**Proteins co-purifying with His-tagged wild-type AFG3L2 from cross-linked human HEK293T cells (rows 1–180 of 360)**

AFG3L2 is an ATP-dependent protease of the inner mitochondrial membrane. It forms the m-AAA protease, alone or together with paraplegin (SPG7), and degrades inner-membrane and matrix proteins. Here, human HEK293T Flp-In T-REx cells were induced with tetracycline to express His-tagged wild-type AFG3L2, cross-linked in the dish with the reversible cross-linker DSP and lysed in digitonin, and the tagged protein was captured on His-tag magnetic beads. Parental cells without a tagged construct went through the same steps as the background control.

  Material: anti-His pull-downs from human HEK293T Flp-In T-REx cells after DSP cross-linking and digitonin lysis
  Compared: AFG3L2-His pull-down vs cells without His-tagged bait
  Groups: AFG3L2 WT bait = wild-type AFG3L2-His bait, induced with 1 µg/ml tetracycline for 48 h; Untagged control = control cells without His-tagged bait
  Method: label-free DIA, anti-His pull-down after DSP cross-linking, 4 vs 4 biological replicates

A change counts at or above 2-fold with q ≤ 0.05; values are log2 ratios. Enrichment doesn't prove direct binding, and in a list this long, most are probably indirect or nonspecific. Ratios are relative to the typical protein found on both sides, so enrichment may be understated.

Of 6525 proteins compared, 360 were enriched.

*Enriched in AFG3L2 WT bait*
  Mitochondrial inner membrane m-AAA protease component AFG3L2 (AFG3L2): +7.5, 4/4 agree
  Mitochondrial import inner membrane translocase subunit TIM14 (DNAJC19): +4.9, 4/4 agree
  Mitochondrial inner membrane m-AAA protease component paraplegin (SPG7): +4.9, 4/4 agree
  Prohibitin 1 (PHB1): +4.7, 4/4 agree
  Metaxin-2 (MTX2): +4.6, 3/3 agree
  m-AAA protease-interacting protein 1, mitochondrial (MAIP1): +4.5, 4/4 agree
  Presenilin-associated rhomboid-like protein, mitochondrial (PARL): +4.5, 3/3 agree
  Prohibitin-2 (PHB2): +4.5, 4/4 agree
  Mitochondrial import inner membrane translocase subunit Tim17-A (TIMM17A): +4.4, 4/4 agree
  Transmembrane protein 126A (TMEM126A): +4.4, 3/3 agree
  Complex I assembly factor TIMMDC1, mitochondrial (TIMMDC1): +4.2, 4/4 agree
  Mitochondrial import inner membrane translocase subunit Tim23 (TIMM23/TIMM23B): +4.1, 3/3 agree
  Mitochondrial adenyl nucleotide antiporter SLC25A24 (SLC25A24): +4.0, 4/4 agree
  Cytochrome b-c1 complex subunit 7 (UQCRB): +4.0, 3/3 agree
  Plasminogen receptor (KT) (PLGRKT): +4.0, 3/3 agree
  Sideroflexin-1 (SFXN1): +3.9, 4/4 agree
  ADP/ATP translocase 3 (SLC25A6): +3.9, 4/4 agree
  Mitochondrial import inner membrane translocase subunit TIM16 (PAM16): +3.9, 3/3 agree
  Cytochrome c oxidase subunit 2 (MT-CO2): +3.9, 4/4 agree
  Cytochrome c oxidase assembly factor 1 homolog (COA1): +3.9, 4/4 agree
  OCIA domain-containing protein 1 (OCIAD1): +3.9, 4/4 agree
  ADP/ATP translocase 1 (SLC25A4): +3.9, 3/3 agree
  MICOS complex subunit MIC19 (CHCHD3): +3.8, 4/4 agree
  ATPase family AAA domain-containing protein 3B (ATAD3B): +3.8, 4/4 agree
  Mitochondrial import inner membrane translocase subunit Tim17-B (TIMM17B): +3.8, 4/4 agree
  Mitochondrial adenyl nucleotide antiporter SLC25A23 (SLC25A23): +3.8, 3/3 agree
  NADH dehydrogenase [ubiquinone] 1 alpha subcomplex subunit 8 (NDUFA8): +3.7, 3/3 agree
  Small integral membrane protein 12 (SMIM12): +3.7, 3/3 agree
  Mitochondrial dicarboxylate carrier (SLC25A10): +3.7, 4/4 agree
  Cytochrome c oxidase assembly protein COX20, mitochondrial (COX20): +3.7, 3/3 agree
  Tricarboxylate transport protein, mitochondrial (SLC25A1): +3.7, 4/4 agree
  Kidney mitochondrial carrier protein 1 (SLC25A30): +3.7, 4/4 agree
  Mitochondrial proton/calcium exchanger protein (LETM1): +3.7, 4/4 agree
  Mitochondrial 2-oxodicarboxylate carrier (SLC25A21): +3.7, 4/4 agree
  Electrogenic aspartate/glutamate antiporter SLC25A12, mitochondrial (SLC25A12): +3.7, 4/4 agree
  Mitochondrial import inner membrane translocase subunit Tim10 B (TIMM10B): +3.7, 3/3 agree
  ATP-binding cassette sub-family B member 10, mitochondrial (ABCB10): +3.6, 4/4 agree
  Serine beta-lactamase-like protein LACTB, mitochondrial (LACTB): +3.6, 4/4 agree
  Glycerol-3-phosphate dehydrogenase, mitochondrial (GPD2): +3.6, 4/4 agree
  Cytochrome c1, heme protein, mitochondrial (CYC1): +3.6, 4/4 agree
  Mitochondrial import inner membrane translocase subunit Tim13 (TIMM13): +3.5, 3/3 agree
  LETM1 domain-containing protein 1 (LETMD1): +3.5, 4/4 agree
  Lysophosphatidic acid phosphatase type 6 (ACP6): +3.5, 4/4 agree
  Dihydroorotate dehydrogenase (quinone), mitochondrial (DHODH): +3.5, 4/4 agree
  Regulator of microtubule dynamics protein 1 (RMDN1): +3.5, 4/4 agree
  Dynamin-like GTPase OPA1, mitochondrial (OPA1): +3.5, 4/4 agree
  Distal membrane-arm assembly complex protein 1 (DMAC1): +3.5, 4/4 agree
  ADP/ATP translocase 2 (SLC25A5): +3.5, 4/4 agree
  Sulfide:quinone oxidoreductase, mitochondrial (SQOR): +3.5, 4/4 agree
  MICOS complex subunit MIC26 (APOO): +3.5, 3/3 agree
  Serine/threonine-protein phosphatase PGAM5, mitochondrial (PGAM5): +3.5, 4/4 agree
  ATP-dependent zinc metalloprotease YME1L1 (YME1L1): +3.5, 4/4 agree
  Coiled-coil-helix-coiled-coil-helix domain-containing protein 2 (CHCHD2): +3.4, 4/4 agree
  Cytochrome c oxidase assembly factor 3 homolog, mitochondrial (COA3): +3.4, 4/4 agree
  Nuclease EXOG, mitochondrial (EXOG): +3.4, 3/3 agree
  MICOS complex subunit MIC60 (IMMT): +3.4, 4/4 agree
  Sideroflexin-2 (SFXN2): +3.4, 4/4 agree
  Mpv17-like protein 2 (MPV17L2): +3.4, 3/3 agree
  NADH dehydrogenase [ubiquinone] 1 beta subcomplex subunit 4 (NDUFB4): +3.4, 4/4 agree
  Sorting and assembly machinery component 50 homolog (SAMM50): +3.4, 4/4 agree
  Mitochondrial import inner membrane translocase subunit Tim8 A (TIMM8A): +3.4, 4/4 agree
  Acylglycerol kinase, mitochondrial (AGK): +3.3, 4/4 agree
  Mitochondrial adenyl nucleotide antiporter SLC25A25 (SLC25A25): +3.3, 3/3 agree
  ATPase family AAA domain-containing protein 3A (ATAD3A): +3.3, 4/4 agree
  Cytochrome c oxidase subunit 4 isoform 1, mitochondrial (COX4I1): +3.3, 4/4 agree
  Mitochondrial glutathione transporter SLC25A40 (SLC25A40): +3.3, 4/4 agree
  Diablo IAP-binding mitochondrial protein (DIABLO): +3.3, 4/4 agree
  Serine protease HTRA2, mitochondrial (HTRA2): +3.3, 4/4 agree
  Holocytochrome c-type synthase (HCCS): +3.3, 4/4 agree
  NADH dehydrogenase [ubiquinone] 1 subunit C2 (NDUFC2): +3.3, 3/3 agree
  NAD(P) transhydrogenase, mitochondrial (NNT): +3.3, 4/4 agree
  Sideroflexin-4 (SFXN4): +3.2, 4/4 agree
  Cytochrome c oxidase subunit 6B1 (COX6B1): +3.2, 4/4 agree
  Mitochondrial ornithine transporter 1 (SLC25A15): +3.2, 3/3 agree
  NADH-ubiquinone oxidoreductase chain 4 (MT-ND4): +3.2, 3/3 agree
  NADH dehydrogenase [ubiquinone] 1 alpha subcomplex subunit 7 (NDUFA7): +3.2, 4/4 agree
  Stomatin-like protein 2, mitochondrial (STOML2): +3.2, 4/4 agree
  Cytochrome c (CYCS): +3.2, 4/4 agree
  Transmembrane protein 65 (TMEM65): +3.2, 4/4 agree
  Trifunctional enzyme subunit alpha, mitochondrial (HADHA): +3.2, 4/4 agree
  NADH dehydrogenase [ubiquinone] 1 beta subcomplex subunit 9 (NDUFB9): +3.2, 4/4 agree
  Mitochondrial glutamate carrier 1 (SLC25A22): +3.2, 4/4 agree
  Endonuclease G, mitochondrial (ENDOG): +3.1, 4/4 agree
  Mitochondrial import receptor subunit TOM40B (TOMM40L): +3.1, 3/3 agree
  Coiled-coil domain-containing protein 90B, mitochondrial (CCDC90B): +3.1, 3/3 agree
  Solute carrier family 25 member 3 (SLC25A3): +3.1, 4/4 agree
  Ferrochelatase, mitochondrial (FECH): +3.1, 4/4 agree
  OCIA domain-containing protein 2 (OCIAD2): +3.1, 4/4 agree
  Trifunctional enzyme subunit beta, mitochondrial (HADHB): +3.1, 4/4 agree
  Evolutionarily conserved signaling intermediate in Toll pathway, mitochondrial (ECSIT): +3.0, 4/4 agree
  Electrogenic aspartate/glutamate antiporter SLC25A13, mitochondrial (SLC25A13): +3.0, 4/4 agree
  Growth hormone-inducible transmembrane protein (GHITM): +3.0, 4/4 agree
  Protein SERAC1 (SERAC1): +3.0, 3/3 agree
  Cytochrome c oxidase assembly factor 7 (COA7): +3.0, 4/4 agree
  Mitochondrial import inner membrane translocase subunit Tim21 (TIMM21): +3.0, 4/4 agree
  Transmembrane protein 223 (TMEM223): +3.0, 3/3 agree
  Mitochondrial 2-oxoglutarate/malate carrier protein (SLC25A11): +3.0, 4/4 agree
  NADH dehydrogenase [ubiquinone] 1 alpha subcomplex subunit 13 (NDUFA13): +3.0, 4/4 agree
  Tetratricopeptide repeat protein 19, mitochondrial (TTC19): +2.9, 4/4 agree
  PRELI domain-containing protein 1, mitochondrial (PRELID1): +2.9, 4/4 agree
  NLR family member X1 (NLRX1): +2.9, 3/3 agree
  COX assembly mitochondrial protein homolog (CMC1): +2.9, 4/4 agree
  NADH dehydrogenase [ubiquinone] 1 beta subcomplex subunit 10 (NDUFB10): +2.9, 4/4 agree
  Calcium uniporter protein, mitochondrial (MCU): +2.9, 3/3 agree
  Adenylate kinase 2, mitochondrial (AK2): +2.9, 4/4 agree
  ATP synthase peripheral stalk subunit OSCP, mitochondrial (ATP5PO): +2.8, 4/4 agree
  Proton-coupled zinc antiporter SLC30A9, mitochondrial (SLC30A9): +2.8, 4/4 agree
  Electron transfer flavoprotein-ubiquinone oxidoreductase, mitochondrial (ETFDH): +2.8, 4/4 agree
  NADH dehydrogenase [ubiquinone] iron-sulfur protein 4, mitochondrial (NDUFS4): +2.8, 4/4 agree
  NADH dehydrogenase [ubiquinone] 1 alpha subcomplex subunit 5 (NDUFA5): +2.8, 4/4 agree
  Metaxin-3 (MTX3): +2.8, 3/3 agree
  Cytochrome b-c1 complex subunit 1, mitochondrial (UQCRC1): +2.8, 4/4 agree
  Cytochrome b-c1 complex subunit 2, mitochondrial (UQCRC2): +2.8, 4/4 agree
  Metaxin-1 (MTX1): +2.8, 4/4 agree
  Protein FAM210A (FAM210A): +2.8, 3/3 agree
  Required for meiotic nuclear division protein 1 homolog (RMND1): +2.7, 4/4 agree
  Proline dehydrogenase 1, mitochondrial (PRODH): +2.7, 3/3 agree
  Complex I assembly factor ACAD9, mitochondrial (ACAD9): +2.7, 4/4 agree
  Very long-chain specific acyl-CoA dehydrogenase, mitochondrial (ACADVL): +2.7, 4/4 agree
  NADH dehydrogenase [ubiquinone] 1 alpha subcomplex assembly factor 4 (NDUFAF4): +2.7, 4/4 agree
  Protein SCO2 homolog, mitochondrial (SCO2): +2.7, 4/4 agree
  Mitochondrial import inner membrane translocase subunit Tim8 B (TIMM8B): +2.7, 4/4 agree
  NADH dehydrogenase [ubiquinone] iron-sulfur protein 5 (NDUFS5): +2.7, 4/4 agree
  Transmembrane protein 70, mitochondrial (TMEM70): +2.7, 4/4 agree
  Mitochondrial fission process protein 1 (MTFP1): +2.6, 4/4 agree
  NADH dehydrogenase [ubiquinone] 1 alpha subcomplex subunit 12 (NDUFA12): +2.6, 4/4 agree
  MICOS complex subunit MIC27 (APOOL): +2.6, 3/3 agree
  Complex I intermediate-associated protein 30, mitochondrial (NDUFAF1): +2.6, 4/4 agree
  Mitochondrial calcium uniporter regulator 1 (MCUR1): +2.6, 4/4 agree
  ATP synthase F(0) complex subunit g, mitochondrial (ATP5MG): +2.5, 4/4 agree
  NADH dehydrogenase [ubiquinone] iron-sulfur protein 8, mitochondrial (NDUFS8): +2.5, 4/4 agree
  Carnitine O-palmitoyltransferase 2, mitochondrial (CPT2): +2.5, 4/4 agree
  Transmembrane protein 160 (TMEM160): +2.5, 4/4 agree
  Peptide deformylase, mitochondrial (PDF): +2.5, 4/4 agree
  ATP synthase peripheral stalk subunit b, mitochondrial (ATP5PB): +2.5, 4/4 agree
  2'-5'-oligoadenylate synthase 3 (OAS3): +2.5, 4/4 agree
  Mitochondrial potassium channel (CCDC51): +2.5, 4/4 agree
  ATP synthase F(1) complex subunit alpha, mitochondrial (ATP5F1A): +2.4, 4/4 agree
  DnaJ homolog subfamily C member 11 (DNAJC11): +2.4, 4/4 agree
  Oxygen-dependent coproporphyrinogen-III oxidase, mitochondrial (CPOX): +2.4, 4/4 agree
  Prostaglandin E synthase 2 (PTGES2): +2.4, 4/4 agree
  Coiled-coil domain-containing protein 127 (CCDC127): +2.4, 4/4 agree
  Phosphatidylglycerophosphatase and protein-tyrosine phosphatase 1 (PTPMT1): +2.4, 4/4 agree
  Cytochrome b-c1 complex subunit Rieske, mitochondrial (UQCRFS1): +2.4, 4/4 agree
  Apoptosis-inducing factor 1, mitochondrial (AIFM1): +2.4, 4/4 agree
  NADH dehydrogenase [ubiquinone] iron-sulfur protein 3, mitochondrial (NDUFS3): +2.4, 4/4 agree
  ATP synthase F(0) complex subunit f, mitochondrial (ATP5MF): +2.3, 4/4 agree
  Succinate dehydrogenase [ubiquinone] iron-sulfur subunit, mitochondrial (SDHB): +2.3, 4/4 agree
  Sulfite oxidase, mitochondrial (SUOX): +2.3, 4/4 agree
  NADH dehydrogenase [ubiquinone] iron-sulfur protein 6, mitochondrial (NDUFS6): +2.3, 4/4 agree
  Mitochondrial import inner membrane translocase subunit TIM50 (TIMM50): +2.3, 4/4 agree
  Mitochondrial import inner membrane translocase subunit TIM44 (TIMM44): +2.3, 4/4 agree
  Polypyrimidine tract-binding protein 2 (PTBP2): +2.3, 4/4 agree
  Phosphatidate cytidylyltransferase, mitochondrial (TAMM41): +2.3, 4/4 agree
  NADH dehydrogenase [ubiquinone] 1 beta subcomplex subunit 7 (NDUFB7): +2.3, 3/3 agree
  NADH dehydrogenase [ubiquinone] 1 beta subcomplex subunit 3 (NDUFB3): +2.3, 3/3 agree
  NADH dehydrogenase [ubiquinone] iron-sulfur protein 7, mitochondrial (NDUFS7): +2.3, 4/4 agree
  ATP synthase F(0) complex subunit a (MT-ATP6): +2.3, 4/4 agree
  HCLS1-associated protein X-1 (HAX1): +2.3, 4/4 agree
  ATP synthase F(1) complex subunit beta, mitochondrial (ATP5F1B): +2.3, 4/4 agree
  Mitochondrial import receptor subunit TOM22 homolog (TOMM22): +2.3, 4/4 agree
  Calcium uniporter regulatory subunit MCUb, mitochondrial (MCUB): +2.3, 3/3 agree
  NADH dehydrogenase [ubiquinone] iron-sulfur protein 2, mitochondrial (NDUFS2): +2.3, 4/4 agree
  NADH dehydrogenase [ubiquinone] 1 alpha subcomplex assembly factor 3 (NDUFAF3): +2.2, 4/4 agree
  NADH-ubiquinone oxidoreductase 75 kDa subunit, mitochondrial (NDUFS1): +2.2, 4/4 agree
  NADH dehydrogenase [ubiquinone] flavoprotein 1, mitochondrial (NDUFV1): +2.2, 4/4 agree
  ATP synthase F(1) complex subunit gamma, mitochondrial (ATP5F1C): +2.2, 4/4 agree
  NADH-ubiquinone oxidoreductase chain 5 (MT-ND5): +2.2, 4/4 agree
  Mitoferrin-2 (SLC25A28): +2.2, 4/4 agree
  Mitochondrial disaggregase (CLPB): +2.2, 4/4 agree
  NADH dehydrogenase [ubiquinone] flavoprotein 2, mitochondrial (NDUFV2): +2.2, 4/4 agree
  Mitochondrial nucleoid-associated protein 1 (MTNAP1): +2.2, 4/4 agree
  Mitochondrial import receptor subunit TOM40 homolog (TOMM40): +2.1, 4/4 agree
  LETM1 domain-containing protein LETM2, mitochondrial (LETM2): +2.1, 3/3 agree
  Ubiquinol-cytochrome c reductase complex assembly factor 1 (UQCC1): +2.1, 4/4 agree
  Armadillo repeat-containing protein 10 (ARMC10): +2.1, 4/4 agree
  Iron-sulfur cluster co-chaperone protein HscB (HSCB): +2.1, 4/4 agree
  AFG1-like ATPase (AFG1L): +2.1, 4/4 agree
  Choline dehydrogenase, mitochondrial (CHDH): +2.1, 4/4 agree

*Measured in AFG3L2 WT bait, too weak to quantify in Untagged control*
  Protein C3orf33 (C3orf33): 4/4 replicates

Among the most enriched proteins are the bait's known partners: paraplegin (SPG7), which forms heteromeric m-AAA complexes with it, the prohibitins PHB1 and PHB2, which scaffold the protease, and the m-AAA-interacting protein MAIP1. Components of the TIM23 import machinery (TIMM23, TIMM17A/B, PAM16, DNAJC19) and the rhomboid protease PARL are also strongly enriched. Cross-linking before lysis captures whole neighbourhoods in the inner membrane, so many co-purifying proteins may be indirect associations and not direct binders or substrates.